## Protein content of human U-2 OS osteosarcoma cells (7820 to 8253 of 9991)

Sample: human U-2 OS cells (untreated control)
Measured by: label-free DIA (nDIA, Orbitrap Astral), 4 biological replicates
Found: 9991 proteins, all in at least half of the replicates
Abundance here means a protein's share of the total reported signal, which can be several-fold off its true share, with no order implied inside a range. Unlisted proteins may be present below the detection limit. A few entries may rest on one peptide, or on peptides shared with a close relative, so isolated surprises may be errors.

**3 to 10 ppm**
gene_name	protein_name
ABCA2	ATP-binding cassette sub-family A member 2
ABI3	ABI gene family member 3
ACOT11	Acyl-coenzyme A thioesterase 11
ACOT4	Peroxisomal succinyl-coenzyme A thioesterase
ACVR1B	Activin receptor type-1B
ADARB1	Double-stranded RNA-specific editase 1
ADCK1	AarF domain-containing protein kinase 1
ADCY7	Adenylate cyclase type 7
ADGRG6	Adhesion G-protein coupled receptor G6
AFF1	AF4/FMR2 family member 1
AKAP5	A-kinase anchor protein 5
ALAS1	5-aminolevulinate synthase, non-specific, mitochondrial
ALG14	UDP-N-acetylglucosamine transferase subunit ALG14
ALKBH1	Nucleic acid dioxygenase ALKBH1
ALPK2	Alpha-protein kinase 2
AMH	Muellerian-inhibiting factor
AMOTL1	Angiomotin-like protein 1
ANKRD10	Ankyrin repeat domain-containing protein 10
ANKRD20A12P	Putative ankyrin repeat domain-containing protein 20A12 pseudogene
ANKRD46	Ankyrin repeat domain-containing protein 46
ANOS1	Anosmin-1
ARFGEF3	Brefeldin A-inhibited guanine nucleotide-exchange protein 3
ARFRP1	ADP-ribosylation factor-related protein 1
ARHGEF26	Rho guanine nucleotide exchange factor 26
ARL6IP6	ADP-ribosylation factor-like protein 6-interacting protein 6
ASB1	Ankyrin repeat and SOCS box protein 1
ASPHD2	Aspartate beta-hydroxylase domain-containing protein 2
ASXL1	Polycomb group protein ASXL1
ATG4C	Cysteine protease ATG4C
ATP13A2	Polyamine-transporting ATPase 13A2
AUTS2	Autism susceptibility gene 2 protein
BBS2	BBSome complex member BBS2
BCL2L11	Bcl-2-like protein 11
BCL7A	B-cell CLL/lymphoma 7 protein family member A
BDP1	Transcription factor TFIIIB component B'' homolog
BLZF1	Golgin-45
BMP1	Bone morphogenetic protein 1
BNC1	Zinc finger protein basonuclin-1
BORCS8	BLOC-1-related complex subunit 8
BTBD2	BTB/POZ domain-containing protein 2
BTBD9	BTB/POZ domain-containing protein 9
C18orf32	UPF0729 protein C18orf32
C1orf174	UPF0688 protein C1orf174
C1orf43	Protein C1orf43
C1QL1	C1q-related factor
C5orf46	Uncharacterized protein C5orf46
C5orf63	Glutaredoxin-like protein C5orf63
CACHD1	VWFA and cache domain-containing protein 1
CASP8AP2	CASP8-associated protein 2
CCDC28A	Coiled-coil domain-containing protein 28A
CCDC32	Coiled-coil domain-containing protein 32
CCNQ	Cyclin-Q
CD274	Programmed cell death 1 ligand 1
CDC6	Cell division control protein 6 homolog
CDK14	Cyclin-dependent kinase 14
CDK18	Cyclin-dependent kinase 18
CDKN1B	Cyclin-dependent kinase inhibitor 1B
CEP120	Centrosomal protein of 120 kDa
CEP295	Centrosomal protein of 295 kDa
CHD6	Chromodomain-helicase-DNA-binding protein 6
CHPT1	Cholinephosphotransferase 1
CHST10	Carbohydrate sulfotransferase 10
CLGN	Calmegin
CLIP4	CAP-Gly domain-containing linker protein 4
CLK4	Dual specificity protein kinase CLK4
CLYBL	Citramalyl-CoA lyase, mitochondrial
CNIH1	Protein cornichon homolog 1
COA4	Cytochrome c oxidase assembly factor 4 homolog, mitochondrial
COL6A6	Collagen alpha-6(VI) chain
CPTP	Ceramide-1-phosphate transfer protein
CRCP	DNA-directed RNA polymerase III subunit RPC9
CREB5	Cyclic AMP-responsive element-binding protein 5
CSNK1G2	Casein kinase I isoform gamma-2
CTBS	Di-N-acetylchitobiase
CUEDC1	CUE domain-containing protein 1
CYP2S1	Cytochrome P450 2S1
CYP3A4	Cytochrome P450 3A4
DALRD3	DALR anticodon-binding domain-containing protein 3
DAZ2/DAZ4/DAZ1/…	Deleted in azoospermia protein 2
DBF4	Protein DBF4 homolog A
DCAF5	DDB1- and CUL4-associated factor 5
DCHS1	Protocadherin-16
DDR1	Epithelial discoidin domain-containing receptor 1
DEGS1	Sphingolipid delta(4)-desaturase DES1
DENND6A	Protein DENND6A
DEPDC1B	DEP domain-containing protein 1B
DFFB	DNA fragmentation factor subunit beta
DIRAS1	GTP-binding protein Di-Ras1
DOCK11	Dedicator of cytokinesis protein 11
DOCK2	Dedicator of cytokinesis protein 2
DOCK4	Dedicator of cytokinesis protein 4
DOP1A	Protein DOP1A
DRAM2	DNA damage-regulated autophagy modulator protein 2
DSP	Desmoplakin
DTWD1	tRNA-uridine aminocarboxypropyltransferase 1
DUSP16	Dual specificity protein phosphatase 16
DUSP6	Dual specificity protein phosphatase 6
DUSP9	Dual specificity protein phosphatase 9
E2F6	Transcription factor E2F6
EDEM1	ER degradation-enhancing alpha-mannosidase-like protein 1
EDEM2	ER degradation-enhancing alpha-mannosidase-like protein 2
EFCAB14	EF-hand calcium-binding domain-containing protein 14
EFHC1	EF-hand domain-containing protein 1
EGFL7	Epidermal growth factor-like protein 7
EID2	EP300-interacting inhibitor of differentiation 2
EIF2AK1	Eukaryotic translation initiation factor 2-alpha kinase 1
EIF4E3	Eukaryotic translation initiation factor 4E type 3
EMC10	ER membrane protein complex subunit 10
EMC9	ER membrane protein complex subunit 9
EME1	Structure-specific endonuclease subunit EME1
ENGASE	Cytosolic endo-beta-N-acetylglucosaminidase
ENKD1	Enkurin domain-containing protein 1
ENTPD4	Ectonucleoside triphosphate diphosphohydrolase 4
ENTPD5	Nucleoside diphosphate phosphatase ENTPD5
EPHA4	Ephrin type-A receptor 4
ERCC8	DNA excision repair protein ERCC-8
ESRRA	Steroid hormone receptor ERR1
ETV3	ETS translocation variant 3
EVI5	Ecotropic viral integration site 5 protein homolog
FAHD2B	Oxaloacetate tautomerase FAHD2B, mitochondrial
FAM110A	Protein FAM110A
FAM200C	Protein FAM200C
FAM204A	Protein FAM204A
FBLIM1	Filamin-binding LIM protein 1
FBN1	Fibrillin-1
FBXL15	F-box/LRR-repeat protein 15
FBXO33	F-box only protein 33
FBXW5	F-box/WD repeat-containing protein 5
FBXW8	F-box/WD repeat-containing protein 8
FCHSD1	F-BAR and double SH3 domains protein 1
FGFR4	Fibroblast growth factor receptor 4
FOXM1	Forkhead box protein M1
FOXRED2	FAD-dependent oxidoreductase domain-containing protein 2
FRAS1	Extracellular matrix organizing protein FRAS1
FZD6	Frizzled-6
FZR1	Fizzy-related protein homolog
GABPB2	GA-binding protein subunit beta-2
GALNT14	Polypeptide N-acetylgalactosaminyltransferase 14
GARRE1	Granule associated Rac and RHOG effector protein 1
GAS2L3	GAS2-like protein 3
GCAT	2-amino-3-ketobutyrate coenzyme A ligase, mitochondrial
GDPD1	Lysophospholipase D GDPD1
GET1	Guided entry of tail-anchored proteins factor 1
GID4	Glucose-induced degradation protein 4 homolog
GORAB	RAB6-interacting golgin
GPC2	Glypican-2
GPR179	Probable G-protein coupled receptor 179
GRAMD2B	GRAM domain-containing protein 2B
GRK3	G protein-coupled receptor kinase 3
GSDMA	Gasdermin-A
HAPLN3	Hyaluronan and proteoglycan link protein 3
HEG1	Protein HEG homolog 1
HOXB13	Homeobox protein Hox-B13
HOXC8	Homeobox protein Hox-C8
HPS1	BLOC-3 complex member HPS1
HPS4	BLOC-3 complex member HPS4
HTRA1	Serine protease HTRA1
HYAL2	Hyaluronidase-2
HYCC2	Hyccin 2
ICE1	Little elongation complex subunit 1
IFI27L2	Interferon alpha-inducible protein 27-like protein 2
IFIT1	Antiviral innate immune response effector IFIT1
IFT172	Intraflagellar transport protein 172 homolog
IFT52	Intraflagellar transport protein 52 homolog
IFT88	Intraflagellar transport protein 88 homolog
IL31RA	Interleukin-31 receptor subunit alpha
ILDR2	Immunoglobulin-like domain-containing receptor 2
INAVA	Innate immunity activator protein
ING1	Inhibitor of growth protein 1
INO80E	INO80 complex subunit E
ISG20	Interferon-stimulated gene 20 kDa protein
ISL2	Insulin gene enhancer protein ISL-2
ITFG2	KICSTOR complex protein ITFG2
ITGB1BP1	Integrin beta-1-binding protein 1
ITPKA	Inositol-trisphosphate 3-kinase A
JOSD1	Josephin-1
JRKL	Jerky protein homolog-like
KALRN	Kalirin
KANSL2	KAT8 regulatory NSL complex subunit 2
KCTD21	BTB/POZ domain-containing protein KCTD21
KHK	Ketohexokinase
KLHDC2	Kelch domain-containing protein 2
KLHL12	Kelch-like protein 12
KLHL36	Kelch-like protein 36
KPTN	KICSTOR complex protein kaptin
KXD1	KxDL motif-containing protein 1
LAMC3	Laminin subunit gamma-3
LARP1B	La-related protein 1B
LIAS	Lipoyl synthase, mitochondrial
LIPE	Hormone-sensitive lipase
LMBRD2	G-protein coupled receptor-associated protein LMBRD2
LONRF3	LON peptidase N-terminal domain and RING finger protein 3
LRRC15	Leucine-rich repeat-containing protein 15
LRRC7	Leucine-rich repeat-containing protein 7
LRRC75A	Leucine-rich repeat-containing protein 75A
LTO1	Protein LTO1 homolog
LYSMD1	LysM and putative peptidoglycan-binding domain-containing protein 1
MAP3K1	Mitogen-activated protein kinase kinase kinase 1
MAP3K7CL	MAP3K7 C-terminal-like protein
MAP7	Ensconsin
MAP9	Microtubule-associated protein 9
MAPK11	Mitogen-activated protein kinase 11
MAPT	Microtubule-associated protein tau
MAST4	Microtubule-associated serine/threonine-protein kinase 4
MBIP	MAP3K12-binding inhibitory protein 1
MBTPS1	Membrane-bound transcription factor site-1 protease
MCF2L	Guanine nucleotide exchange factor DBS
MCM9	DNA helicase MCM9
MCOLN1	Mucolipin-1
MDK	Midkine
MDM4	Protein Mdm4
MED26	Mediator of RNA polymerase II transcription subunit 26
MEIS1	Homeobox protein Meis1
METTL8	tRNA N(3)-cytidine methyltransferase METTL8, mitochondrial
MGAT5	Alpha-1,6-mannosylglycoprotein 6-beta-N-acetylglucosaminyltransferase A
MID1IP1	Mid1-interacting protein 1
MIER2	Mesoderm induction early response protein 2
MMP15	Matrix metalloproteinase-15
MRS2	Magnesium transporter MRS2 homolog, mitochondrial
MSANTD2	Myb/SANT-like DNA-binding domain-containing protein 2
MSLN	Mesothelin
MTFR2	Mitochondrial fission regulator 2
MTRES1	Mitochondrial transcription rescue factor 1
MYC	Myc proto-oncogene protein
MYH16	Putative uncharacterized protein MYH16
NABP1	SOSS complex subunit B2
NAV3	Neuron navigator 3
NCAM2	Neural cell adhesion molecule 2
NDST2	Bifunctional heparan sulfate N-deacetylase/N-sulfotransferase 2
NEB	Nebulin
NECTIN1	Nectin-1
NET1	Neuroepithelial cell-transforming gene 1 protein
NKX3-1	Homeobox protein Nkx-3.1
NLGN2	Neuroligin-2
NLGN4Y	Neuroligin-4, Y-linked
NMRK1	Nicotinamide riboside kinase 1
NR1H2	Oxysterols receptor LXR-beta
NR2F6	Nuclear receptor subfamily 2 group F member 6
NUFIP1	FMR1-interacting protein NUFIP1
OBI1	ORC ubiquitin ligase 1
OGG1	N-glycosylase/DNA lyase
P4HTM	Transmembrane prolyl 4-hydroxylase
PABPC4L	Polyadenylate-binding protein 4-like
PACC1	Proton-activated chloride channel
PASK	PAS domain-containing serine/threonine-protein kinase
PCDH1	Protocadherin-1
PCDHA6	Protocadherin alpha-6
PCDHB11	Protocadherin beta-11
PCDHB3	Protocadherin beta-3
PECR	Peroxisomal trans-2-enoyl-CoA reductase
PEMT	Phosphatidylethanolamine N-methyltransferase
PET117	Protein PET117 homolog, mitochondrial
PEX26	Peroxisome assembly protein 26
PHETA2	Sesquipedalian-2
PHF19	PHD finger protein 19
PHLDA1	Pleckstrin homology-like domain family A member 1
PHLPP2	PH domain leucine-rich repeat-containing protein phosphatase 2
PIAS3	E3 SUMO-protein ligase PIAS3
PIGB	GPI alpha-1,2-mannosyltransferase 3
PIGV	GPI alpha-1,6-mannosyltransferase 2
PIGW	Glucosaminyl-phosphatidylinositol-acyltransferase PIGW
PIK3R3	Phosphatidylinositol 3-kinase regulatory subunit gamma
PIP4P2	Type 2 phosphatidylinositol 4,5-bisphosphate 4-phosphatase
PITPNC1	Cytoplasmic phosphatidylinositol transfer protein 1
PITPNM3	Membrane-associated phosphatidylinositol transfer protein 3
PITX2	Pituitary homeobox 2
PJA1	E3 ubiquitin-protein ligase Praja-1
PLAUR	Urokinase plasminogen activator surface receptor
PLCL2	Inactive phospholipase C-like protein 2
PLEKHA3	Pleckstrin homology domain-containing family A member 3
PLEKHA8	Pleckstrin homology domain-containing family A member 8
PLPP1	Phospholipid phosphatase 1
PLXDC2	Plexin domain-containing protein 2
PLXNA3	Plexin-A3
PMS2P11	Putative postmeiotic segregation increased 2-like protein 11
POLL	DNA polymerase lambda
PPP4R4	Serine/threonine-protein phosphatase 4 regulatory subunit 4
PPT2	Lysosomal thioesterase PPT2
PRELID1	PRELI domain-containing protein 1, mitochondrial
PROS1	Vitamin K-dependent protein S
PTOV1	Prostate tumor-overexpressed gene 1 protein
PUSL1	tRNA pseudouridine synthase-like 1
PVALB	Parvalbumin alpha
PXDC1	PX domain-containing protein 1
RAB15	Ras-related protein Rab-15
RAB26	Ras-related protein Rab-26
RAB3IL1	Guanine nucleotide exchange factor for Rab-3A
RAD51B	DNA repair protein RAD51 homolog 2
RAP1GAP	Rap1 GTPase-activating protein 1
RBL2	Retinoblastoma-like protein 2
RCOR2	REST corepressor 2
RERG	Ras-related and estrogen-regulated growth inhibitor
REST	RE1-silencing transcription factor
RFWD3	E3 ubiquitin-protein ligase RFWD3
RFX7	DNA-binding protein RFX7
RGPD2	RANBP2-like and GRIP domain-containing protein 2
RGS12	Regulator of G-protein signaling 12
RIMS3	Regulating synaptic membrane exocytosis protein 3
RIOK3	Serine/threonine-protein kinase RIO3
RNF10	E3 ubiquitin-protein ligase RNF10
RNF168	E3 ubiquitin-protein ligase RNF168
RNF41	E3 ubiquitin-protein ligase NRDP1
RNFT1	E3 ubiquitin-protein ligase RNFT1
RPS6KA5	Ribosomal protein S6 kinase alpha-5
RSRP1	Arginine/serine-rich protein 1
RWDD3	RWD domain-containing protein 3
S100PBP	S100P-binding protein
SALL2	Sal-like protein 2
SAPCD2	Suppressor APC domain-containing protein 2
SARAF	Store-operated calcium entry-associated regulatory factor
SASH1	SAM and SH3 domain-containing protein 1
SAYSD1	SAYSvFN domain-containing protein 1
SCAPER	S phase cyclin A-associated protein in the endoplasmic reticulum
SCX	Basic helix-loop-helix transcription factor scleraxis
SDHAF4	Succinate dehydrogenase assembly factor 4, mitochondrial
SDK1	Protein sidekick-1
SECISBP2L	Selenocysteine insertion sequence-binding protein 2-like
SENP6	Sentrin-specific protease 6
SEPTIN1	Septin-1
SERPINF1	Pigment epithelium-derived factor
SFR1	Swi5-dependent recombination DNA repair protein 1 homolog
SFRP1	Secreted frizzled-related protein 1
SFXN5	Sideroflexin-5
SH3BP5L	SH3 domain-binding protein 5-like
SHC3	SHC-transforming protein 3
SIK2	Serine/threonine-protein kinase SIK2
SIRT7	NAD-dependent protein deacetylase sirtuin-7
SIX4	Homeobox protein SIX4
SLC16A2	Monocarboxylate transporter 8
SLC25A30	Kidney mitochondrial carrier protein 1
SLC25A33	Solute carrier family 25 member 33
SLC25A38	Mitochondrial glycine transporter
SLC35A3	UDP-N-acetylglucosamine transporter
SLC35B3	Adenosine 3'-phospho 5'-phosphosulfate transporter 2
SLC35D1	Nucleotide sugar transporter SLC35D1
SLC6A8	Sodium- and chloride-dependent creatine transporter 1
SLC7A6OS	Probable RNA polymerase II nuclear localization protein SLC7A6OS
SLCO3A1	Solute carrier organic anion transporter family member 3A1
SMOC1	SPARC-related modular calcium-binding protein 1
SNAPC4	snRNA-activating protein complex subunit 4
SPIN4	Spindlin-4
SPRYD3	SPRY domain-containing protein 3
SPTB	Spectrin beta chain, erythrocytic
SPTLC3	Serine palmitoyltransferase 3
SRCIN1	SRC kinase signaling inhibitor 1
SRF	Serum response factor
SRPX	Sushi repeat-containing protein SRPX
SS18L2	SS18-like protein 2
STIL	SCL-interrupting locus protein
STK17A	Serine/threonine-protein kinase 17A
SULT1A3/SULT1A4	Sulfotransferase 1A3
SYT5	Synaptotagmin-5
TAB3	TGF-beta-activated kinase 1 and MAP3K7-binding protein 3
TAF1B	TATA box-binding protein-associated factor RNA polymerase I subunit B
TAFAZZIN	Tafazzin
TBC1D12	TBC1 domain family member 12
TBC1D31	TBC1 domain family member 31
TCAF2	TRPM8 channel-associated factor 2
TCF4	Transcription factor 4
TCF7L2	Transcription factor 7-like 2
TCP11L2	T-complex protein 11-like protein 2
TEPSIN	AP-4 complex accessory subunit Tepsin
TESC	Calcineurin B homologous protein 3
TEX30	Testis-expressed protein 30
TFEB	Transcription factor EB
TFPT	TCF3 fusion partner
TGIF2	Homeobox protein TGIF2
THUMPD2	U6 snRNA (guanine-N(2))-methyltransferase THUMPD2
TIAM1	Rho guanine nucleotide exchange factor TIAM1
TICRR	Treslin
TINAGL1	Tubulointerstitial nephritis antigen-like
TLNRD1	Talin rod domain-containing protein 1
TMEM129	E3 ubiquitin-protein ligase TM129
TMEM161A	Transmembrane protein 161A
TMEM184A	Transmembrane protein 184A
TMEM184C	Transmembrane protein 184C
TMEM67	Meckelin
TNRC6A	Trinucleotide repeat-containing gene 6A protein
TPM2	Tropomyosin beta chain
TRAF4	TNF receptor-associated factor 4
TRIM46	Tripartite motif-containing protein 46
TRIML2	Probable E3 ubiquitin-protein ligase TRIML2
TRNAU1AP	tRNA selenocysteine 1-associated protein 1
TRO	Trophinin
TROAP	Tastin
TSKU	Tsukushi
TSTD2	Thiosulfate sulfurtransferase/rhodanese-like domain-containing protein 2
TTC33	Tetratricopeptide repeat protein 33
TTC39A	Tetratricopeptide repeat protein 39A
TTC39B	Tetratricopeptide repeat protein 39B
TTYH1	Protein tweety homolog 1
TXNDC11	Thioredoxin domain-containing protein 11
TXNDC16	Thioredoxin domain-containing protein 16
UBE3B	Ubiquitin-protein ligase E3B
UBN2	Ubinuclein-2
UBXN2B	UBX domain-containing protein 2B
UMAD1	UBAP1-MVB12-associated (UMA)-domain containing protein 1
UQCC4	Ubiquinol-cytochrome c reductase complex assembly factor 4
USP37	Ubiquitin carboxyl-terminal hydrolase 37
USP9Y	Ubiquitin carboxyl-terminal hydrolase 9Y
VEZT	Vezatin
VLDLR	Very low-density lipoprotein receptor
WASF3	Actin-binding protein WASF3
WDR5B	WD repeat-containing protein 5B
WDSUB1	WD repeat, SAM and U-box domain-containing protein 1
WTIP	Wilms tumor protein 1-interacting protein
WWOX	WW domain-containing oxidoreductase
XPA	DNA repair protein complementing XP-A cells
YY1AP1	YY1-associated protein 1
YY2	Transcription factor YY2
ZBTB44	Zinc finger and BTB domain-containing protein 44
ZCCHC4	rRNA N(6)-adenosine-methyltransferase ZCCHC4
ZDHHC17	Palmitoyltransferase ZDHHC17
ZDHHC6	Palmitoyltransferase ZDHHC6
ZFY	Zinc finger Y-chromosomal protein
ZFYVE27	Protrudin
ZKSCAN1	Zinc finger protein with KRAB and SCAN domains 1
ZKSCAN8	Zinc finger protein with KRAB and SCAN domains 8
ZMYND11	Zinc finger MYND domain-containing protein 11
ZNF16	Zinc finger protein 16
ZNF219	Zinc finger protein 219
ZNF280D	Zinc finger protein 280D
ZNF407	Zinc finger protein 407
ZNF507	Zinc finger protein 507
ZNF524	Zinc finger protein 524
ZNF526	Zinc finger protein 526
ZNF618	Zinc finger protein 618
ZNF646	Zinc finger protein 646
ZNF696	Zinc finger protein 696
ZNF8	Zinc finger protein 8
ZNF827	Zinc finger protein 827
ZNHIT3	Zinc finger HIT domain-containing protein 3
ZSCAN18	Zinc finger and SCAN domain-containing protein 18
ZSCAN26	Zinc finger and SCAN domain-containing protein 26